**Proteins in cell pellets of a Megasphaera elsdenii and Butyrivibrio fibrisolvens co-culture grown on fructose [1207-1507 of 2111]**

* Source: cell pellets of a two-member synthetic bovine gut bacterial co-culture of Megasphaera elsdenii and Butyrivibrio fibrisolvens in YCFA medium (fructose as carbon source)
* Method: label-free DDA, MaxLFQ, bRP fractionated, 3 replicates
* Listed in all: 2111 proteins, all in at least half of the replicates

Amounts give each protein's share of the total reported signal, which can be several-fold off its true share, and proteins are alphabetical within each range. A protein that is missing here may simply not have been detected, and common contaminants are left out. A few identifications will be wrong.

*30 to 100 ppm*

| id | name | matched species |
| --- | --- | --- |
| AVO73563.1 | 30S ribosome-binding factor RbfA | Megasphaera elsdenii |
| AVO73571.1 | dephospho-CoA kinase | Megasphaera elsdenii |
| AVO73585.1 | ribonuclease R | Megasphaera elsdenii |
| AVO73588.1 | 23S rRNA (guanosine(2251)-2'-O)-methyltransferase RlmB | Megasphaera elsdenii |
| AVO73614.1 | ATP-dependent Clp protease ATP-binding subunit | Megasphaera elsdenii |
| AVO73660.1 | 4Fe-4S dicluster domain-containing protein | Megasphaera elsdenii |
| AVO73671.1 | class I SAM-dependent methyltransferase | Megasphaera elsdenii |
| AVO73683.1 | CBS domain-containing protein | Megasphaera elsdenii |
| AVO73692.1 | tRNA (adenosine(37)-N6)-threonylcarbamoyltransferase complex transferase subunit TsaD | Megasphaera elsdenii |
| AVO73694.1 | tRNA (adenosine(37)-N6)-threonylcarbamoyltransferase complex dimerization subunit type 1 TsaB | Megasphaera elsdenii |
| AVO73728.1 | CoA transferase subunit A | Megasphaera elsdenii |
| AVO73766.1 | ketoacyl-ACP synthase III | Megasphaera elsdenii |
| AVO73776.1 | lipid A biosynthesis acyltransferase | Megasphaera elsdenii |
| AVO73864.1 | hydroxyethylthiazole kinase | Megasphaera elsdenii |
| AVO73912.1 | 1-(5-phosphoribosyl)-5-[(5-phosphoribosylamino)methylideneamino]imidazole-4-carboxamide isomerase | Megasphaera elsdenii |
| AVO73925.1 | D-alanyl-D-alanine carboxypeptidase | Megasphaera elsdenii |
| AVO73952.1 | amidohydrolase | Megasphaera elsdenii |
| AVO73957.1 | type I 3-dehydroquinate dehydratase | Megasphaera elsdenii |
| AVO73967.1 | putative selenium-dependent hydroxylase accessory protein YqeC | Megasphaera elsdenii |
| AVO74129.1 | 3-oxoacid CoA-transferase | Megasphaera elsdenii |
| AVO74160.1 | hypothetical protein C6362_03970 | Megasphaera elsdenii |
| AVO74161.1 | DNA topoisomerase (ATP-hydrolyzing) subunit B | Megasphaera elsdenii |
| AVO74173.1 | tRNA uridine-5-carboxymethylaminomethyl(34) synthesis enzyme MnmG | Megasphaera elsdenii |
| AVO74250.1 | serine/threonine protein phosphatase | Megasphaera elsdenii |
| AVO74261.1 | YgeY family selenium metabolism-linked hydrolase | Megasphaera elsdenii |
| AVO74275.1 | molybdopterin-binding protein | Megasphaera elsdenii |
| AVO74278.1 | molybdenum cofactor biosynthesis protein | Megasphaera elsdenii |
| AVO74286.1 | M13 family peptidase | Megasphaera elsdenii |
| AVO74318.1 | carbon starvation protein A | Megasphaera elsdenii |
| AVO74321.1 | LarC family nickel insertion protein | Megasphaera elsdenii |
| AVO74368.1 | hypothetical protein C6362_05135 | Megasphaera elsdenii |
| AVO74409.1 | fructose-bisphosphatase class III | Megasphaera elsdenii |
| AVO74426.1 | 30S ribosomal protein S19 | Megasphaera elsdenii |
| AVO74437.1 | 50S ribosomal protein L6 | Megasphaera elsdenii |
| AVO74438.1 | 50S ribosomal protein L18 | Megasphaera elsdenii |
| AVO74441.1 | 50S ribosomal protein L15 | Megasphaera elsdenii |
| AVO74442.1 | preprotein translocase subunit SecY | Megasphaera elsdenii |
| AVO74458.1 | chain-length determining protein | Megasphaera elsdenii |
| AVO74542.1 | 3-phosphoserine/phosphohydroxythreonine transaminase | Megasphaera elsdenii |
| AVO74578.1 | rRNA pseudouridine synthase | Megasphaera elsdenii |
| AVO74586.1 | pantetheine-phosphate adenylyltransferase | Megasphaera elsdenii |
| AVO74597.1 | valine--tRNA ligase | Megasphaera elsdenii |
| AVO74599.1 | redox-sensing transcriptional repressor Rex | Megasphaera elsdenii |
| AVO74623.1 | N-acetyltransferase | Megasphaera elsdenii |
| AVO74634.1 | aminopeptidase P family protein | Megasphaera elsdenii |
| AVO74660.1 | translation initiation factor IF-3 | Megasphaera elsdenii |
| AVO74666.1 | PDZ domain-containing protein | Megasphaera elsdenii |
| AVO74760.1 | NADPH-dependent 7-cyano-7-deazaguanine reductase QueF | Megasphaera elsdenii |
| AVO74761.1 | hypothetical protein C6362_07375 | Megasphaera elsdenii |
| AVO74785.1 | UDP-N-acetylmuramoyl-tripeptide--D-alanyl-D-alanine ligase | Megasphaera elsdenii |
| AVO74787.1 | UDP-N-acetylmuramoyl-L-alanine--D-glutamate ligase | Megasphaera elsdenii |
| AVO74788.1 | undecaprenyldiphospho-muramoylpentapeptide beta-N-acetylglucosaminyltransferase | Megasphaera elsdenii |
| AVO74808.1 | endopeptidase La | Megasphaera elsdenii |
| AVO74839.1 | hypothetical protein C6362_07780 | Megasphaera elsdenii |
| AVO74840.1 | UTP--glucose-1-phosphate uridylyltransferase | Megasphaera elsdenii |
| AVO74855.1 | flavodoxin | Megasphaera elsdenii |
| AVO74876.1 | transcription repressor NadR | Megasphaera elsdenii |
| AVO74894.1 | transcriptional repressor | Megasphaera elsdenii |
| AVO74900.1 | tRNA threonylcarbamoyladenosine dehydratase | Megasphaera elsdenii |
| AVO74918.1 | alcohol dehydrogenase | Megasphaera elsdenii |
| AVO74926.1 | NAD-dependent protein deacylase | Megasphaera elsdenii |
| AVO74957.1 | thioether cross-link-forming SCIFF peptide maturase | Megasphaera elsdenii |
| AVO74963.1 | SUF system NifU family Fe-S cluster assembly protein | Megasphaera elsdenii |
| AVO74983.1 | NAD(+) synthase | Megasphaera elsdenii |
| AVO74998.1 | Nif3-like dinuclear metal center hexameric protein | Megasphaera elsdenii |
| AVO75003.1 | bifunctional ADP-dependent NAD(P)H-hydrate dehydratase/NAD(P)H-hydrate epimerase | Megasphaera elsdenii |
| AVO75004.1 | MBL fold metallo-hydrolase | Megasphaera elsdenii |
| AVO75010.1 | protein tyrosine phosphatase | Megasphaera elsdenii |
| AVO75025.1 | glutamate 5-kinase | Megasphaera elsdenii |
| AVO75030.1 | ribosome silencing factor | Megasphaera elsdenii |
| AVO75047.1 | LysR family transcriptional regulator | Megasphaera elsdenii |
| AVO75055.1 | transcriptional repressor | Megasphaera elsdenii |
| AVO75088.1 | glyoxalase | Megasphaera elsdenii |
| AVO75100.1 | PhzF family phenazine biosynthesis protein | Megasphaera elsdenii |
| AVO75108.1 | UTP--glucose-1-phosphate uridylyltransferase | Megasphaera elsdenii |
| AVO75117.1 | glycogen/starch/alpha-glucan phosphorylase | Megasphaera elsdenii |
| AVO75175.1 | elongation factor 4 | Megasphaera elsdenii |
| AVO75177.1 | 30S ribosomal protein S21 | Megasphaera elsdenii |
| AVO75180.1 | hypothetical protein C6362_09650 | Megasphaera elsdenii |
| AVO75205.1 | glucose-1-phosphate thymidylyltransferase | Megasphaera elsdenii |
| AVO75223.1 | porphobilinogen synthase | Megasphaera elsdenii |
| AVO75241.1 | RNA polymerase sigma factor RpoD | Megasphaera elsdenii |
| AVO75266.1 | NADP-specific glutamate dehydrogenase | Megasphaera elsdenii |
| AVO75268.1 | N-acetylmuramoyl-L-alanine amidase | Megasphaera elsdenii |
| AVO75308.1 | class II aldolase/adducin family protein | Megasphaera elsdenii |
| AVO75313.1 | type I-F CRISPR-associated protein Csy3 | Megasphaera elsdenii |
| AVO75317.1 | YicC family protein | Megasphaera elsdenii |
| AVO75318.1 | guanylate kinase | Megasphaera elsdenii |
| AVO75319.1 | DNA-directed RNA polymerase subunit omega | Megasphaera elsdenii |
| AVO75342.1 | nucleotide sugar dehydrogenase | Megasphaera elsdenii |
| AVO75346.1 | S-methyl-5'-thioadenosine phosphorylase | Megasphaera elsdenii |
| AVO75462.1 | amino acid permease | Megasphaera elsdenii |
| AVO75473.1 | ABC transporter ATP-binding protein | Megasphaera elsdenii |
| AVO75523.1 | rod shape-determining protein | Megasphaera elsdenii |
| AVO75539.1 | 16S rRNA (adenine(1518)-N(6)/adenine(1519)-N(6))-dimethyltransferase RsmA | Megasphaera elsdenii |
| AVO75592.1 | peptidase M48 Ste24p | Megasphaera elsdenii |
| CS4B02G069300.1 |  |  |
| CS7B02G218600.1.cds1 |  |  |
| SHH02998.1 | 3-isopropylmalate dehydrogenase | Butyrivibrio fibrisolvens |
| SHH03867.1 | glutamate 5-kinase | Butyrivibrio fibrisolvens |
| SHH04060.1 | Uncharacterized protein, UPF0160 family | Butyrivibrio fibrisolvens |
| SHH04414.1 | alpha-N-arabinofuranosidase | Butyrivibrio fibrisolvens |
| SHH04490.1 | 2-phosphosulfolactate phosphatase | Butyrivibrio fibrisolvens |
| SHH06861.1 | multiple sugar transport system substrate-binding protein | Butyrivibrio fibrisolvens |
| SHH13385.1 | ADP-ribose pyrophosphatase | Butyrivibrio fibrisolvens |
| SHH13639.1 | Glycerol-3-phosphate responsive antiterminator (mRNA-binding) | Butyrivibrio fibrisolvens |
| SHH13842.1 | cystathione beta-lyase | Butyrivibrio fibrisolvens |
| SHH46465.1 | L-rhamnose isomerase | Butyrivibrio fibrisolvens |
| SHH47680.1 | ribonuclease-3 | Butyrivibrio fibrisolvens |
| SHH47725.1 | condensin subunit Smc | Butyrivibrio fibrisolvens |
| SHH48013.1 | signal recognition particle subunit FFH/SRP54 (srp54) | Butyrivibrio fibrisolvens |
| SHH48159.1 | 16S rRNA processing protein RimM | Butyrivibrio fibrisolvens |
| SHH48467.1 |  | Butyrivibrio fibrisolvens |
| SHH48978.1 | Tocopherol cyclase | Butyrivibrio fibrisolvens |
| SHH53409.1 | Protein of unknown function | Butyrivibrio fibrisolvens |
| SHH53662.1 | 3-dehydroquinate dehydratase | Butyrivibrio fibrisolvens |
| SHH54163.1 | UDP-N-acetylmuramoylalanine--D-glutamate ligase | Butyrivibrio fibrisolvens |
| SHH54329.1 | 16S rRNA (cytosine1402-N4)-methyltransferase | Butyrivibrio fibrisolvens |
| SHH58004.1 | L-serine dehydratase | Butyrivibrio fibrisolvens |
| SHH66607.1 | Sugar phosphate isomerase/epimerase | Butyrivibrio fibrisolvens |
| SHH66874.1 | Arginine/lysine/ornithine decarboxylase | Butyrivibrio fibrisolvens |
| SHH67197.1 | Carbohydrate binding module (family 6) | Butyrivibrio fibrisolvens |
| SHH67655.1 | beta-glucosidase | Butyrivibrio fibrisolvens |
| SHH67973.1 | DNA-binding response regulator, OmpR family, contains REC and winged-helix (wHTH) domain | Butyrivibrio fibrisolvens |
| SHH68075.1 | 3'-5' exoribonuclease | Butyrivibrio fibrisolvens |
| SHH68108.1 | aminotransferase | Butyrivibrio fibrisolvens |
| SHH68203.1 | Vancomycin resistance protein YoaR, contains peptidoglycan-binding and VanW domains | Butyrivibrio fibrisolvens |
| SHH68760.1 | L-aspartate 1-decarboxylase | Butyrivibrio fibrisolvens |
| SHH69474.1 | Pyridoxamine 5'-phosphate oxidase | Butyrivibrio fibrisolvens |
| SHH69707.1 | protein of unknown function | Butyrivibrio fibrisolvens |
| SHH69940.1 | carboxynorspermidine decarboxylase | Butyrivibrio fibrisolvens |
| SHH70101.1 | ribosomal-protein-alanine N-acetyltransferase | Butyrivibrio fibrisolvens |
| SHH82358.1 | glutamine amidotransferase | Butyrivibrio fibrisolvens |
| SHH82384.1 | cyclase | Butyrivibrio fibrisolvens |
| SHH83816.1 | hypothetical protein SAMN02745229_00950 | Butyrivibrio fibrisolvens |
| SHH83840.1 | tryptophan synthase beta chain | Butyrivibrio fibrisolvens |
| SHH84405.1 | lactoylglutathione lyase | Butyrivibrio fibrisolvens |
| SHH84527.1 | Multidrug resistance efflux pump | Butyrivibrio fibrisolvens |
| SHH84669.1 | NAD(P)H-dependent flavin oxidoreductase YrpB, nitropropane dioxygenase family | Butyrivibrio fibrisolvens |
| SHH85093.1 | putative aldouronate transport system permease protein | Butyrivibrio fibrisolvens |
| SHH85822.1 | Lysophospholipase L1 | Butyrivibrio fibrisolvens |
| SHH85849.1 | Endo-1,4-beta-xylanase, GH35 family | Butyrivibrio fibrisolvens |
| SHH88132.1 | ribose 5-phosphate isomerase B | Butyrivibrio fibrisolvens |
| SHH88436.1 | protein of unknown function | Butyrivibrio fibrisolvens |
| SHH88557.1 | Protein of unknown function | Butyrivibrio fibrisolvens |
| SHH89033.1 | 3-dehydroquinate synthase | Butyrivibrio fibrisolvens |
| SHH89872.1 | Aryl-phospho-beta-D-glucosidase BglC, GH1 family | Butyrivibrio fibrisolvens |
| SHH90035.1 | Cellulose binding domain-containing protein | Butyrivibrio fibrisolvens |
| SHH92879.1 | Methyltransferase domain-containing protein | Butyrivibrio fibrisolvens |
| SHH93109.1 | hypothetical protein SAMN02745229_01207 | Butyrivibrio fibrisolvens |
| SHH94060.1 | hypothetical protein SAMN02745229_01248 | Butyrivibrio fibrisolvens |
| SHH94402.1 | carbamoyl-phosphate synthase large subunit | Butyrivibrio fibrisolvens |
| SHH94493.1 | hypothetical protein SAMN02745229_01273 | Butyrivibrio fibrisolvens |
| SHI03499.1 | HAD-superfamily phosphatase, subfamily IIIC/FkbH-like domain-containing protein | Butyrivibrio fibrisolvens |
| SHI04368.1 | UDP-N-acetylmuramate--alanine ligase | Butyrivibrio fibrisolvens |
| SHI10664.1 | methyl-accepting chemotaxis protein | Butyrivibrio fibrisolvens |
| SHI11147.1 | hypothetical protein SAMN02745229_01469 | Butyrivibrio fibrisolvens |
| SHI11586.1 | transcriptional regulator, TetR family | Butyrivibrio fibrisolvens |
| SHI11636.1 | Negative regulator of genetic competence, sporulation and motility | Butyrivibrio fibrisolvens |
| SHI11761.1 | hypothetical protein SAMN02745229_01521 | Butyrivibrio fibrisolvens |
| SHI11772.1 |  | Butyrivibrio fibrisolvens |
| SHI11854.1 | D-tyrosyl-tRNA(Tyr) deacylase | Butyrivibrio fibrisolvens |
| SHI11888.1 | dinuclear metal center protein, YbgI/SA1388 family | Butyrivibrio fibrisolvens |
| SHI13046.1 | Capsular polysaccharide biosynthesis protein | Butyrivibrio fibrisolvens |
| SHI13586.1 | DNA helicase-2 / ATP-dependent DNA helicase PcrA | Butyrivibrio fibrisolvens |
| SHI13843.1 | hypothetical protein SAMN02745229_01651 | Butyrivibrio fibrisolvens |
| SHI13875.1 | CTP synthase | Butyrivibrio fibrisolvens |
| SHI13938.1 | Uncharacterized protein YxjI | Butyrivibrio fibrisolvens |
| SHI13960.1 | Protein of unknown function | Butyrivibrio fibrisolvens |
| SHI15235.1 | septum site-determining protein MinC | Butyrivibrio fibrisolvens |
| SHI15621.1 | type III secretion apparatus protein, HrpE/YscL family | Butyrivibrio fibrisolvens |
| SHI16806.1 | beta-N-acetylhexosaminidase | Butyrivibrio fibrisolvens |
| SHI17657.1 | raffinose/stachyose/melibiose transport system permease protein | Butyrivibrio fibrisolvens |
| SHI17699.1 | LacI family transcriptional regulator | Butyrivibrio fibrisolvens |
| SHI18212.1 | extracellular solute-binding protein, family 3 | Butyrivibrio fibrisolvens |
| SHI18262.1 | hypothetical protein SAMN02745229_01900 | Butyrivibrio fibrisolvens |
| SHI18502.1 | hypothetical protein SAMN02745229_01928 | Butyrivibrio fibrisolvens |
| SHI18556.1 | Beta-lactamase superfamily domain-containing protein | Butyrivibrio fibrisolvens |
| SHI18591.1 | beta-glucosidase | Butyrivibrio fibrisolvens |
| SHI20117.1 | putative hydrolase | Butyrivibrio fibrisolvens |
| SHI20403.1 | YbbR domain-containing protein | Butyrivibrio fibrisolvens |
| SHI20460.1 | flagellar basal-body rod protein FlgG | Butyrivibrio fibrisolvens |
| SHI20554.1 | hypothetical protein SAMN02745229_02067 | Butyrivibrio fibrisolvens |
| SHI20589.1 | putative protease | Butyrivibrio fibrisolvens |
| SHI20620.1 | ribonuclease J | Butyrivibrio fibrisolvens |
| SHI20696.1 | thiamine biosynthesis protein ThiI | Butyrivibrio fibrisolvens |
| SHI21811.1 | tRNA-Thr(GGU) m(6)t(6)A37 methyltransferase TsaA | Butyrivibrio fibrisolvens |
| SHI21856.1 | Acetyltransferase (GNAT) family protein | Butyrivibrio fibrisolvens |
| SHI22466.1 | Arsenate reductase, glutaredoxin family | Butyrivibrio fibrisolvens |
| SHI22963.1 | Holliday junction DNA helicase subunit RuvA | Butyrivibrio fibrisolvens |
| SHI22971.1 | Holliday junction DNA helicase subunit RuvB | Butyrivibrio fibrisolvens |
| SHI23129.1 | DNA gyrase subunit B | Butyrivibrio fibrisolvens |
| SHI23145.1 | 16S rRNA (guanine966-N2)-methyltransferase | Butyrivibrio fibrisolvens |
| SHI23152.1 | Phosphopantetheine adenylyltransferase | Butyrivibrio fibrisolvens |
| SHI23171.1 | 16S rRNA pseudouridine516 synthase | Butyrivibrio fibrisolvens |
| SHI23314.1 | hypothetical protein SAMN02745229_02270 | Butyrivibrio fibrisolvens |
| SHI24000.1 | DNA-binding response regulator, OmpR family, contains REC and winged-helix (wHTH) domain | Butyrivibrio fibrisolvens |
| SHI24066.1 | segregation and condensation protein B | Butyrivibrio fibrisolvens |
| SHI24366.1 | DNA-binding transcriptional regulator, GntR family | Butyrivibrio fibrisolvens |
| SHI24404.1 | prephenate dehydrogenase | Butyrivibrio fibrisolvens |
| SHI24413.1 | 3-phosphoshikimate 1-carboxyvinyltransferase | Butyrivibrio fibrisolvens |
| SHI25025.1 | Transcriptional regulator, contains XRE-family HTH domain | Butyrivibrio fibrisolvens |
| SHI25552.1 | hypothetical protein SAMN02745229_02464 | Butyrivibrio fibrisolvens |
| SHI25858.1 | fumarate hydratase subunit alpha | Butyrivibrio fibrisolvens |
| SHI25876.1 | SCP-2 sterol transfer family protein | Butyrivibrio fibrisolvens |
| SHI25965.1 | hypothetical protein SAMN02745229_02497 | Butyrivibrio fibrisolvens |
| SHI26048.1 | DNA-binding response regulator, OmpR family, contains REC and winged-helix (wHTH) domain | Butyrivibrio fibrisolvens |
| SHI26057.1 | CubicO group peptidase, beta-lactamase class C family | Butyrivibrio fibrisolvens |
| SHI26138.1 | uncharacterized protein TIGR03905 | Butyrivibrio fibrisolvens |
| SHI26166.1 | hypothetical protein SAMN02745229_02534 | Butyrivibrio fibrisolvens |
| SHI26288.1 | hypothetical protein SAMN02745229_02551 | Butyrivibrio fibrisolvens |
| SHI27178.1 | energy-coupling factor transport system ATP-binding protein | Butyrivibrio fibrisolvens |
| SHI27689.1 | hypothetical protein SAMN02745229_02663 | Butyrivibrio fibrisolvens |
| SHI27727.1 | diguanylate cyclase (GGDEF) domain-containing protein | Butyrivibrio fibrisolvens |
| SHI28051.1 | peptide deformylase | Butyrivibrio fibrisolvens |
| SHI28400.1 | CDP-glucose 4,6-dehydratase | Butyrivibrio fibrisolvens |
| SHI28598.1 | methyl-accepting chemotaxis protein | Butyrivibrio fibrisolvens |
| SHI28631.1 | peptidyl-tRNA hydrolase, PTH1 family | Butyrivibrio fibrisolvens |
| SHI29102.1 | Uncharacterized membrane protein YesL | Butyrivibrio fibrisolvens |
| SHI29135.1 | SH3 domain-containing protein | Butyrivibrio fibrisolvens |
| SHI29316.1 | PEGA domain-containing protein | Butyrivibrio fibrisolvens |
| SHI29443.1 | cell division protease FtsH | Butyrivibrio fibrisolvens |
| SHI29681.1 | beta-glucosidase | Butyrivibrio fibrisolvens |
| SHI29888.1 | hypothetical protein SAMN02745229_02857 | Butyrivibrio fibrisolvens |
| SHI31303.1 | 4Fe-4S single cluster domain-containing protein | Butyrivibrio fibrisolvens |
| SHI31614.1 | mannose-1-phosphate guanylyltransferase | Butyrivibrio fibrisolvens |
| SHI32701.1 | radical SAM additional 4Fe4S-binding SPASM domain-containing protein | Butyrivibrio fibrisolvens |
| SHI33128.1 | Sugar phosphate isomerase/epimerase | Butyrivibrio fibrisolvens |
| SHI34596.1 | Guanylate kinase | Butyrivibrio fibrisolvens |
| SHI40120.1 | beta-galactosidase | Butyrivibrio fibrisolvens |
| SHI43040.1 | putative aldouronate transport system substrate-binding protein | Butyrivibrio fibrisolvens |
| SHI43537.1 | starch phosphorylase | Butyrivibrio fibrisolvens |
| SHI46249.1 | glutamine synthetase | Butyrivibrio fibrisolvens |
| SHI46573.1 | phosphoribosylglycinamide formyltransferase-1 | Butyrivibrio fibrisolvens |
| SHI47113.1 | Glycosidase | Butyrivibrio fibrisolvens |
| SHI47229.1 | hypothetical protein SAMN02745229_03148 | Butyrivibrio fibrisolvens |
| SHI49544.1 | acetyl-CoA carboxylase carboxyl transferase subunit beta | Butyrivibrio fibrisolvens |
| SHI50315.1 | ribonucleoside-triphosphate reductase class III catalytic subunit | Butyrivibrio fibrisolvens |
| SHI52809.1 | ADP-ribose pyrophosphatase | Butyrivibrio fibrisolvens |
| SHI53760.1 | Lyzozyme M1 (1,4-beta-N-acetylmuramidase), GH25 family | Butyrivibrio fibrisolvens |
| SHI55703.1 | replication restart DNA helicase PriA | Butyrivibrio fibrisolvens |
| SHI56252.1 | chromosomal replication initiator protein | Butyrivibrio fibrisolvens |
| SHI56557.1 | tRNA uridine 5-carboxymethylaminomethyl modification enzyme | Butyrivibrio fibrisolvens |
| SHI56600.1 | 16S rRNA (guanine527-N7)-methyltransferase | Butyrivibrio fibrisolvens |
| SHI59363.1 | peptide chain release factor 3 | Butyrivibrio fibrisolvens |
| SHI59675.1 | geranylgeranyl diphosphate synthase, type II | Butyrivibrio fibrisolvens |
| SHI61799.1 | glutamate-1-semialdehyde 2,1-aminomutase | Butyrivibrio fibrisolvens |
| SHI65757.1 | NADH-FMN oxidoreductase RutF, flavin reductase (DIM6/NTAB) family | Butyrivibrio fibrisolvens |
| SHI71044.1 | methylthioribose-1-phosphate isomerase | Butyrivibrio fibrisolvens |
| SHI72038.1 | Cys-tRNA(Pro)/Cys-tRNA(Cys) deacylase | Butyrivibrio fibrisolvens |
| SHI72552.1 | Cell wall-associated hydrolase, NlpC family | Butyrivibrio fibrisolvens |
| SHI72715.1 | hypothetical protein SAMN02745229_03529 | Butyrivibrio fibrisolvens |
| SHI73007.1 | Nucleoside-diphosphate-sugar epimerase | Butyrivibrio fibrisolvens |
| SHI73170.1 | CDP-glycerol glycerophosphotransferase | Butyrivibrio fibrisolvens |
| SHI73211.1 | 2-C-methyl-D-erythritol 4-phosphate cytidylyltransferase | Butyrivibrio fibrisolvens |
| SHI76335.1 | Cytidylate kinase | Butyrivibrio fibrisolvens |
| SHI76470.1 | Predicted oxidoreductase of the aldo/keto reductase family | Butyrivibrio fibrisolvens |
| SHI77737.1 | acetolactate synthase, small subunit | Butyrivibrio fibrisolvens |
| SHI77806.1 | 5-methyltetrahydrofolate--homocysteine methyltransferase | Butyrivibrio fibrisolvens |
| SHI77873.1 | F-type H+-transporting ATPase subunit epsilon | Butyrivibrio fibrisolvens |
| SHI80241.1 | ABC-type Na+ efflux pump, permease component | Butyrivibrio fibrisolvens |
| SHI80460.1 | putative ABC transport system ATP-binding protein | Butyrivibrio fibrisolvens |
| SHI80502.1 | RND family efflux transporter, MFP subunit | Butyrivibrio fibrisolvens |
| SHI82102.1 | ribose transport system ATP-binding protein | Butyrivibrio fibrisolvens |
| SHI83075.1 | hypothetical protein SAMN02745229_03708 | Butyrivibrio fibrisolvens |
| SHI84498.1 | 4-hydroxy-3-methylbut-2-enyl diphosphate reductase | Butyrivibrio fibrisolvens |
| SHI85472.1 | hypothetical protein SAMN02745229_03740 | Butyrivibrio fibrisolvens |
| SHI90054.1 | UDP-N-acetylmuramoylalanyl-D-glutamate--2,6-diaminopimelate ligase | Butyrivibrio fibrisolvens |
| SHI90179.1 | methionyl-tRNA formyltransferase | Butyrivibrio fibrisolvens |
| SHI90369.1 | serine/threonine protein kinase | Butyrivibrio fibrisolvens |
| SHI90616.1 | uridine kinase | Butyrivibrio fibrisolvens |
| SHI91550.1 | ABC-2 type transport system ATP-binding protein | Butyrivibrio fibrisolvens |
| SHI92086.1 | Methyltransferase domain-containing protein | Butyrivibrio fibrisolvens |
| SHI93411.1 | Glycosyl hydrolase family 67 N-terminus | Butyrivibrio fibrisolvens |
| SHI93783.1 | multiple sugar transport system permease protein | Butyrivibrio fibrisolvens |
| SHI94539.1 | amino acid adenylation domain-containing protein | Butyrivibrio fibrisolvens |
| SHI94580.1 | diaminopimelate decarboxylase | Butyrivibrio fibrisolvens |
| SHI94887.1 | hypothetical protein SAMN02745229_03880 | Butyrivibrio fibrisolvens |
| SHI95853.1 | hypothetical protein SAMN02745229_03898 | Butyrivibrio fibrisolvens |
| SHI96814.1 | chromosome partitioning protein | Butyrivibrio fibrisolvens |
| SHI97964.1 | putative ATPase | Butyrivibrio fibrisolvens |
| SHI98221.1 | hypothetical protein SAMN02745229_03931 | Butyrivibrio fibrisolvens |
| SHI98268.1 | GTP-binding protein | Butyrivibrio fibrisolvens |
| SHI98432.1 | CYTH domain-containing protein | Butyrivibrio fibrisolvens |
| SHI99385.1 | hypothetical protein SAMN02745229_03947 | Butyrivibrio fibrisolvens |
| SHJ00222.1 | hypothetical protein SAMN02745229_03957 | Butyrivibrio fibrisolvens |
| SHJ01108.1 | hypothetical protein SAMN02745229_03969 | Butyrivibrio fibrisolvens |
| SHJ01198.1 | DNA-binding transcriptional regulator, LysR family | Butyrivibrio fibrisolvens |
| SHJ04506.1 | hypothetical protein SAMN02745229_04019 | Butyrivibrio fibrisolvens |
| SHJ06799.1 | hypothetical protein SAMN02745229_04052 | Butyrivibrio fibrisolvens |
| SHJ07803.1 | Acetyltransferase (GNAT) family protein | Butyrivibrio fibrisolvens |
| SHJ11854.1 | methyl-accepting chemotaxis protein | Butyrivibrio fibrisolvens |
| SHJ13847.1 | hypothetical protein SAMN02745229_04142, partial | Butyrivibrio fibrisolvens |
| WP_014015032.1 | HAD family hydrolase | Megasphaera elsdenii |
| WP_014015502.1 | NADH:flavin oxidoreductase | Megasphaera elsdenii |
| WP_014015838.1 | DUF47 family protein |  |
| WP_014016474.1 | methylenetetrahydrofolate--tRNA-(uracil(54)-C(5))-methyltransferase (FADH(2)-oxidizing) TrmFO | Megasphaera elsdenii |
| WP_014016622.1 | carbon-nitrogen hydrolase family protein | Megasphaera elsdenii |
| WP_014016919.1 | DUF4127 family protein | Megasphaera elsdenii |
| WP_014017050.1 | multidrug efflux RND transporter permease subunit | Megasphaera elsdenii |
| WP_096240195.1 | pyruvate, phosphate dikinase |  |